**CHLRE_04g222700v5 – Elongation factor 3, Chlamydomonas reinhardtii**

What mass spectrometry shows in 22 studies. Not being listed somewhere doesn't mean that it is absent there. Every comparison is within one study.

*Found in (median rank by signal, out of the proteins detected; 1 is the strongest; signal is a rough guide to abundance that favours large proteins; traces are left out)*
• cultured cells — rank 130 of 2600 (18 studies, middle half 54 to 220)

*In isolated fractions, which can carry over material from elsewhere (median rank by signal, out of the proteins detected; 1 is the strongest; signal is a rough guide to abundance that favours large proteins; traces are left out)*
• cultured cells, membranes — rank 22 of 1800 (1 study)
• cultured cells, extracellular vesicles — rank 72 of 1400 (1 study)
• cultured cells, thylakoids — rank 100 of 2200 (1 study)
• cilia — rank 140 of 1100 (1 study)

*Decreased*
• Chlamydomonas reinhardtii CC-4349 cells grown photoautotrophically | very low CO2 (24 h) vs high CO2, in CP12 deletion mutant | 1.5-fold (n=6)